**Bos taurus TTC1 – Tetratricopeptide repeat protein 1 [Q3ZBR5]**

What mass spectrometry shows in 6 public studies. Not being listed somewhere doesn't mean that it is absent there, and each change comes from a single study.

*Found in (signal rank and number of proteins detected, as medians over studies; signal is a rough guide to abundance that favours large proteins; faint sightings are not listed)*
testis | rank 1100 of 4400 (1 study)
granulosa cells | rank 1300 of 4100 (1 study)
arcuate nucleus | rank 1700 of 4300 (1 study)
myoblasts | rank 2200 of 4800 (1 study)
submandibular gland | rank 1900 of 3100 (1 study)
kidney | rank 3400 of 5200 (1 study)

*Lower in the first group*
conventional differentiation medium vs undifferentiated myoblasts in myoblast medium [primary bovine myoblast lines derived from skeletal muscle and expanded in culture]: 1.5× (n=2)